## Tgm4 (Protein-glutamine gamma-glutamyltransferase 4) in Rattus norvegicus [Q99041]

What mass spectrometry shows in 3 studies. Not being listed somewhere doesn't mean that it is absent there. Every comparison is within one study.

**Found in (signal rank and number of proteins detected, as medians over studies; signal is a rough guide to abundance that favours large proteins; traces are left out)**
urine; #120 of 1900 (1 study)
prostate; #380 of 3900 (1 study)
skin; #330 of 780 (1 study)